Extracellular proteins of wild-type Pseudomonas aeruginosa PA14 grown in minimal medium (rows 1–245 of 491)

Wild-type Pseudomonas aeruginosa PA14 was grown for 18 h in a defined minimal medium designed to favour protein secretion, reaching late exponential to early stationary phase. The cultures were given the DMSO vehicle. Cells were removed by centrifugation and filtration, and the proteins left in the supernatant were concentrated and identified by spectral counting.

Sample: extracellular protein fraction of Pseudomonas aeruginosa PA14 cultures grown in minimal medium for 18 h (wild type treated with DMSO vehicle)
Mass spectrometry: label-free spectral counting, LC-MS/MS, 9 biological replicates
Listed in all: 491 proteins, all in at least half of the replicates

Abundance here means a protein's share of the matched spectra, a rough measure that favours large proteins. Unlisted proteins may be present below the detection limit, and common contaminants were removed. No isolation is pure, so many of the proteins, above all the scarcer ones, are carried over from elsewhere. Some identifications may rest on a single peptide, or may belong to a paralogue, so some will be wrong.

1. UXO45359.1 azurin — 3.4%
2. WP_003140595.1 flagellar filament capping protein FliD — 2.9%
3. UXO57004.1 molecular chaperone DnaK — 2.6%
4. WP_003086731.1 Cluster of MULTISPECIES: serralysin family metalloprotease AprA — 2.5%
5. UXO54893.1 BON domain-containing protein — 2.1%
6. UXO58489.1 Cluster of elongation factor G — 1.8%
7. UXO38814.1 Cluster of chaperonin GroEL — 1.7%
8. UXO55721.1 glutamate/aspartate ABC transporter substrate-binding protein — 1.7%
9. WP_016254199.1 Cluster of hemagglutinin repeat-containing protein — 1.6%
10. UXO44184.1 B-type flagellin — 1.4%
11. WP_003090497.1 PepSY domain-containing protein — 1.4%
12. UXO32584.1 ABC transporter substrate-binding protein — 1.3%
13. WP_003137348.1 Cluster of MULTISPECIES: ImpA family metalloprotease — 1.3%
14. UXO44189.1 flagellar hook-associated protein FlgL — 1.3%
15. UXO32669.1 N-acetylmuramoyl-L-alanine amidase AmpDh3 — 1.1%
16. EOT17153.1 ABC transporter substrate-binding protein — 1.1%
17. UXO64334.1 phage tail sheath family protein — 0.89%
18. UXO51493.1 ABC transporter substrate-binding protein — 0.88%
19. UXO58572.1 protease IV — 0.85%
20. UXO44202.1 branched-chain amino acid ABC transporter substrate-binding protein — 0.84%
21. WP_003139775.1 Cluster of MULTISPECIES: hypothetical protein — 0.83%
22. UXO62126.1 chitin-binding protein CbpD — 0.81%
23. UXO40786.1 elongation factor Tu — 0.78%
24. UXO58807.1 MetQ/NlpA family ABC transporter substrate-binding protein — 0.74%
25. htpG Chaperone protein HtpG — 0.72%
26. UXO59449.1 putative selenate ABC transporter substrate-binding protein — 0.7%
27. UXO55993.1 Cluster of flagellar hook-associated protein FlgK — 0.69%
28. WP_003088871.1 Cluster of MULTISPECIES: DUF4142 domain-containing protein — 0.64%
29. UXO51027.1 iron ABC transporter substrate-binding protein — 0.64%
30. UXO47956.1 lysozyme inhibitor LprI family protein — 0.64%
31. UXO49676.1 sulfate ABC transporter substrate-binding protein — 0.61%
32. UXO58236.1 YceI family protein — 0.61%
33. UXO36566.1 NADP-dependent isocitrate dehydrogenase — 0.61%
34. UXO52210.1 putrescine-binding protein SpuD — 0.59%
35. UXO63689.1 F0F1 ATP synthase subunit beta — 0.59%
36. UXO46631.1 phage major tail tube protein — 0.58%
37. UXO53727.1 30S ribosomal protein S1 — 0.58%
38. WP_003084345.1 DUF4399 domain-containing protein — 0.56%
39. UXO64804.1 ABC transporter substrate-binding protein — 0.54%
40. UXO49387.1 outer membrane porin OprF — 0.53%
41. WP_003109185.1 peptidylprolyl isomerase PpiA — 0.53%
42. WP_003090414.1 outer membrane lipoprotein chaperone LolA — 0.53%
43. UXO37779.1 ADP-forming succinate--CoA ligase subunit beta — 0.52%
44. UXO52783.1 Cluster of DUF2796 domain-containing protein — 0.51%
45. UXO44183.1 flagellar protein FlaG — 0.51%
46. UXO40086.1 F0F1 ATP synthase subunit alpha — 0.5%
47. EOT07046.1 carbamoyl-phosphate synthase large chain — 0.48%
48. UXO65312.1 flagellar biosynthesis anti-sigma factor FlgM — 0.48%
49. UXO51816.1 Cluster of inhibitor of vertebrate lysozyme family protein — 0.47%
50. UXO37788.1 START domain-containing protein — 0.47%
51. pilY1 Type IV pilus biogenesis factor PilY1 — 0.47%
52. UXO55297.1 phosphoenolpyruvate synthase — 0.45%
53. UXO47445.1 peroxiredoxin C — 0.44%
54. UXO64858.1 Cluster of copper chaperone PCu(A)C — 0.42%
55. UXO51103.1 nucleotide exchange factor GrpE — 0.42%
56. EOT06748.1 malic enzyme — 0.4%
57. AAP84213.1 Cluster of pyocin S5 — 0.38%
58. AAP84159.1 conserved hypothetical protein — 0.38%
59. UXO32858.1 pyruvate kinase — 0.38%
60. UXO64252.1 DUF1090 domain-containing protein — 0.36%
61. UXO45795.1 hypothetical protein N8E90_29120 — 0.35%
62. UXO45148.1 hemin ABC transporter substrate-binding protein — 0.35%
63. UXO34750.1 methionine adenosyltransferase — 0.35%
64. UXO34596.1 DUF4426 domain-containing protein — 0.35%
65. UXO45180.1 polyribonucleotide nucleotidyltransferase — 0.34%
66. UXO51714.1 Cluster of choline ABC transporter substrate-binding protein — 0.33%
67. UXO32979.1 phospholipid-binding protein MlaC — 0.33%
68. UXO52583.1 DNA-directed RNA polymerase subunit beta — 0.32%
69. EOT10329.1 DNA-directed RNA polymerase subunit beta' — 0.32%
70. UXO61678.1 glutathione peroxidase — 0.32%
71. UXO41271.1 IMP dehydrogenase — 0.32%
72. UXO40239.1 alkyl hydroperoxide reductase subunit C — 0.32%
73. UXO41421.1 translation elongation factor Ts — 0.32%
74. UXO57254.1 pyruvate dehydrogenase (acetyl-transferring), homodimeric type — 0.32%
75. UXO39209.1 50S ribosomal protein L25/general stress protein Ctc — 0.31%
76. UXO45610.1 arginine deiminase — 0.3%
77. UXO52899.1 taurine ABC transporter substrate-binding protein — 0.3%, seen in 7 of 9
78. EOT22105.1 hypothetical protein CIA_00433 — 0.29%
79. UXO40800.1 50S ribosomal protein L5 — 0.29%
80. WP_003141352.1 pilin — 0.29%
81. spuE Spermidine-binding periplasmic protein SpuE — 0.29%
82. clpB Chaperone protein ClpB — 0.29%
83. UXO31680.1 polysaccharide lyase family 7 protein — 0.29%
84. UXO54487.1 esterase family protein — 0.28%
85. UXO50907.1 50S ribosomal protein L21 — 0.28%
86. EOT14475.1 ecotin — 0.28%
87. UXO65044.1 phosphopyruvate hydratase — 0.28%
88. sucD Succinate--CoA ligase [ADP-forming] subunit alpha — 0.26%
89. UXO65740.1 Cluster of aminopeptidase PaaP — 0.26%
90. UXO62990.1 acetyl-CoA carboxylase biotin carboxylase subunit — 0.26%
91. UXO52631.1 Fe(3+)-pyochelin receptor FptA — 0.26%
92. UXO32434.1 collagen-like protein — 0.25%
93. UXO45656.1 extracellular solute-binding protein — 0.25%
94. WP_003137917.1 phosphoribosylformylglycinamidine synthase — 0.25%
95. UXO31886.1 citrate synthase — 0.24%
96. UXO43377.1 alpha/beta hydrolase — 0.24%
97. UXO58126.1 cystine ABC transporter substrate-binding protein — 0.24%
98. UXO55817.1 Cluster of hypothetical protein N8E91_19715 — 0.23%
99. UXO47364.1 quorum-sensing-regulated virulence factor family protein — 0.23%
100. UXO54856.1 glutamine--tRNA ligase/YqeY domain fusion protein — 0.23%
101. UXO43466.1 trigger factor — 0.23%
102. EOT11120.1 hypothetical protein CIA_03484 — 0.23%
103. EOT10503.1 hypothetical protein CIA_04552 — 0.23%
104. UXO53084.1 mercury resistance system periplasmic binding protein MerP — 0.23%
105. UXO35536.1 CTP synthase — 0.23%
106. UXO39778.1 thioredoxin TrxA — 0.23%
107. UXO41248.1 2-isopropylmalate synthase — 0.21%
108. UXO52971.1 Cluster of ABC transporter substrate-binding protein — 0.21%
109. carO Calcium-regulated OB-fold protein CarO — 0.21%
110. UXO64389.1 30S ribosomal protein S7 — 0.21%
111. EOT10547.1 hypothetical protein CIA_04596 — 0.21%
112. EOT22004.1 Cluster of aspartyl/glutamyl-tRNA(Asn/Gln) amidotransferase subunit B — 0.21%
113. EOT06743.1 Cluster of arginyl-tRNA synthetase — 0.21%
114. UXO38411.1 DNA starvation/stationary phase protection protein — 0.21%
115. UXO59665.1 aspartate-semialdehyde dehydrogenase — 0.21%
116. UXO40657.1 phosphoglycerate kinase — 0.21%
117. EOT10323.1 50S ribosomal protein L3 — 0.2%
118. EOT21988.1 ABC transporter substrate-binding protein — 0.2%
119. WP_003103878.1 50S ribosomal protein L2 — 0.2%
120. UXO58415.1 ABC transporter substrate-binding protein — 0.2%
121. UXO55930.1 Cluster of exotoxin A — 0.2%
122. UXO38429.1 DUF3108 domain-containing protein — 0.2%, seen in 8 of 9
123. UXO38597.1 Cluster of TonB-dependent receptor — 0.2%
124. AAP81277.1 — 0.2%
125. UXO34473.1 4-aminobutyrate--2-oxoglutarate transaminase — 0.19%
126. UXO50414.1 sigma factor AlgU regulator MucB — 0.19%
127. UXO41410.1 Cluster of 2,3,4,5-tetrahydropyridine-2,6-dicarboxylate N-succinyltransferase — 0.19%
128. UXO36039.1 aspartate/tyrosine/aromatic aminotransferase — 0.19%
129. UXO40789.1 50S ribosomal protein L4 — 0.19%
130. UXO63078.1 adenylosuccinate synthase — 0.19%
131. WP_003095210.1 Cluster of MULTISPECIES: 4-hydroxy-tetrahydrodipicolinate reductase — 0.18%
132. UXO50600.1 insulin-cleaving metalloproteinase outer membrane protein — 0.18%
133. UXO65676.1 peptidoglycan binding protein CsiV — 0.18%
134. UXO47514.1 sulfonate ABC transporter substrate-binding protein — 0.18%, seen in 8 of 9
135. EOT06761.1 hypothetical protein CIA_05634 — 0.17%
136. UXO55509.1 aconitate hydratase AcnA — 0.17%
137. ggt Glutathione hydrolase proenzyme — 0.17%
138. EOT21992.1 ABC transporter substrate-binding protein — 0.17%
139. UXO40803.1 50S ribosomal protein L6 — 0.17%
140. UXO51086.1 transcription termination factor NusA — 0.17%
141. UXO33754.1 glutamate--ammonia ligase — 0.17%
142. UXO50617.1 co-chaperone GroES — 0.17%, seen in 8 of 9
143. UXO35914.1 extracellular solute-binding protein — 0.16%, seen in 7 of 9
144. UXO41272.1 Cluster of glutamine-hydrolyzing GMP synthase — 0.16%
145. UXO42668.1 hypothetical protein N8E94_13445 — 0.16%
146. UXO39278.1 CsbD family protein — 0.16%
147. UXO36143.1 YgdI/YgdR family lipoprotein — 0.16%
148. UXO34895.1 50S ribosomal protein L29 — 0.16%
149. UXO63642.1 MetQ/NlpA family ABC transporter substrate-binding protein — 0.16%
150. UXO53223.1 ribosome recycling factor — 0.16%
151. UXO34898.1 50S ribosomal protein L24 — 0.15%
152. WP_003100541.1 DUF2845 domain-containing protein — 0.15%
153. UXO35888.1 Cluster of hypothetical protein N8E92_08775 — 0.15%
154. UXO62229.1 tripartite tricarboxylate transporter substrate binding protein — 0.15%, seen in 8 of 9
155. UXO38036.1 prealbumin-like fold domain-containing protein — 0.15%
156. EOT11724.1 Cluster of leucyl-tRNA synthetase — 0.15%
157. UXO52612.1 30S ribosomal protein S13 — 0.15%
158. WP_003093695.1 50S ribosomal protein L15 — 0.15%
159. UXO46714.1 DNA-directed RNA polymerase subunit alpha — 0.15%
160. WP_003136264.1 hypothetical protein — 0.15%, seen in 8 of 9
161. UXO32309.1 dienelactone hydrolase family protein — 0.15%, seen in 7 of 9
162. WP_011666712.1 Cluster of MULTISPECIES: 2-oxoglutarate dehydrogenase complex dihydrolipoyllysine-residue succinyltransferase — 0.15%, seen in 8 of 9
163. UXO47252.1 Cluster of M4 family elastase LasB — 0.14%
164. EOT11795.1 thioredoxin — 0.14%
165. WP_003093751.1 50S ribosomal protein L11 — 0.14%
166. EOT14368.1 hypothetical protein CIA_02660 — 0.14%, seen in 8 of 9
167. UXO32319.1 ribonucleoside-diphosphate reductase subunit alpha — 0.14%
168. UXO49559.1 beta-ketoacyl-ACP synthase I — 0.14%
169. UXO51533.1 Cluster of phosphoenolpyruvate carboxykinase — 0.14%
170. EOT21179.1 Cluster of hypothetical protein CIA_01358 — 0.14%
171. UXO64180.1 lyase — 0.13%
172. UXO42218.1 esterase TesA — 0.13%, seen in 8 of 9
173. EOT10524.1 malate synthase G — 0.13%
174. UXO59828.1 enoyl-ACP reductase FabV — 0.13%, seen in 8 of 9
175. EOT09855.1 lysin domain-containing protein — 0.13%
176. metG Methionine--tRNA ligase — 0.13%
177. UXO42110.1 acyl carrier protein — 0.13%
178. EOT21323.1 succinate dehydrogenase flavoprotein subunit — 0.13%
179. UXO62493.1 lipopolysaccharide transport periplasmic protein LptA — 0.13%
180. UXO40102.1 DNA polymerase III subunit beta — 0.13%
181. UXO56116.1 Cluster of outer membrane porin OprD — 0.13%
182. UXO39639.1 ABC transporter substrate-binding protein — 0.13%, seen in 7 of 9
183. WP_003094664.1 hypothetical protein — 0.13%, seen in 8 of 9
184. EOT11384.1 outer membrane protein, OmpA — 0.13%
185. EOT21121.1 hypothetical protein CIA_01300 — 0.12%
186. UXO51514.1 beta-ketoacyl-ACP synthase FabY — 0.12%, seen in 8 of 9
187. UXO49378.1 bifunctional aconitate hydratase 2/2-methylisocitrate dehydratase — 0.12%
188. EOT15007.1 periplasmic tail-specific protease — 0.12%
189. UXO42829.1 ABC transporter substrate-binding protein — 0.12%, seen in 7 of 9
190. EOT06860.1 30S ribosomal protein S6 — 0.12%
191. UXO65687.1 Si-specific NAD(P)(+) transhydrogenase — 0.12%
192. UXO33009.1 Cluster of Asp-tRNA(Asn)/Glu-tRNA(Gln) amidotransferase subunit GatA — 0.12%
193. WP_003085178.1 phage tail assembly protein — 0.12%, seen in 8 of 9
194. UXO57560.1 ABC transporter substrate-binding protein — 0.12%, seen in 7 of 9
195. UXO48891.1 isochorismate lyase PchB — 0.12%
196. UXO54023.1 elongation factor P — 0.12%
197. UXO46696.1 50S ribosomal protein L16 — 0.12%
198. UXO34913.1 50S ribosomal protein L17 — 0.12%
199. UXO34002.1 phosphate ABC transporter substrate-binding protein PstS — 0.12%, seen in 8 of 9
200. UXO45715.1 nucleoside diphosphate kinase regulator — 0.12%
201. UXO35110.1 inorganic diphosphatase — 0.12%, seen in 8 of 9
202. UXO51055.1 DUF411 domain-containing protein — 0.12%, seen in 8 of 9
203. UXO33880.1 porphobilinogen synthase — 0.12%
204. UXO42685.1 YgdI/YgdR family lipoprotein — 0.12%, seen in 8 of 9
205. UXO34513.1 transcriptional regulator — 0.11%
206. UXO47301.1 DUF4197 domain-containing protein — 0.11%
207. UXO46693.1 30S ribosomal protein S19 — 0.11%
208. UXO62534.1 Cluster of ABC transporter substrate-binding protein — 0.11%, seen in 8 of 9
209. UXO50061.1 lysozyme inhibitor LprI family protein — 0.11%
210. UXO47862.1 3-isopropylmalate dehydrogenase — 0.11%
211. UXO33483.1 acetyl-CoA carboxylase biotin carboxyl carrier protein — 0.11%, seen in 8 of 9
212. UXO32396.1 flagellar hook protein FlgE — 0.11%, seen in 8 of 9
213. UXO34875.1 transcription termination/antitermination protein NusG — 0.11%, seen in 8 of 9
214. UXO63957.1 hypothetical protein N8E93_01305 — 0.11%
215. UXO53190.1 adenylate kinase — 0.11%, seen in 8 of 9
216. UXO36018.1 DNA gyrase subunit A — 0.11%, seen in 8 of 9
217. UXO50017.1 cold-shock protein — 0.11%
218. UXO54125.1 OprD family porin — 0.1%
219. UXO51646.1 YdbL family protein — 0.1%
220. UXO59160.1 recombinase RecA — 0.1%
221. UXO46655.1 indole-3-glycerol phosphate synthase TrpC — 0.1%
222. EOT07047.1 transcription elongation factor greA — 0.1%, seen in 8 of 9
223. UXO64146.1 adenosylhomocysteinase — 0.1%
224. UXO56953.1 heme/hemoglobin uptake receptor PhuR — 0.1%
225. EOT22018.1 fumarate hydratase class II 1 — 0.1%
226. UXO52581.1 50S ribosomal protein L10 — 0.1%, seen in 8 of 9
227. UXO65534.1 UDP-N-acetylglucosamine 2-epimerase (non-hydrolyzing) — 0.099%
228. UXO48011.1 beta-ketoacyl-ACP synthase II — 0.099%
229. UXO59393.1 hypothetical protein N8E91_08255 — 0.097%
230. UXO33815.1 peptidoglycan-binding protein LysM — 0.097%
231. UXO63636.1 zinc ABC transporter substrate-binding protein — 0.096%, seen in 7 of 9
232. WP_003087890.1 peptidylprolyl isomerase — 0.095%
233. UXO53924.1 electron transfer flavoprotein subunit beta/FixA family protein — 0.094%
234. EOT21765.1 c4-dicarboxylate-binding protein — 0.093%, seen in 8 of 9
235. UXO34472.1 NADP-dependent succinate-semialdehyde dehydrogenase — 0.093%, seen in 8 of 9
236. UXO64582.1 outer membrane protein OprG — 0.092%
237. UXO42462.1 adenylosuccinate lyase — 0.092%, seen in 7 of 9
238. EOT07951.1 cytochrome c5 — 0.09%
239. EOT11545.1 hypothetical protein CIA_03909 — 0.089%
240. UXO66098.1 aliphatic sulfonate ABC transporter substrate-binding protein — 0.089%
241. EOT11907.1 type I ferripyoverdine receptor, FpvB — 0.087%
242. UXO64340.1 phage late control D family protein — 0.087%, seen in 8 of 9
243. UXO33473.1 Cluster of pseudopaline transport outer membrane protein CntO — 0.087%
244. UXO36222.1 FAD-binding protein — 0.087%, seen in 7 of 9
245. EOT10331.1 50S ribosomal protein L7/L12 — 0.087%, seen in 7 of 9

Azurin and the flagellar cap protein FliD lead the list, with many flagellar parts (B-type flagellin, FlgL, FlgK, FlaG, FlgM), the secreted metalloproteases AprA and ImpA, chitin-binding protein CbpD and numerous periplasmic ABC transporter substrate-binding proteins. Typically cytoplasmic proteins such as DnaK, GroEL, elongation factors G and Tu and ATP synthase subunits also rank high. This suggests the supernatant also holds proteins released through vesicles or cell lysis, not only classically secreted ones.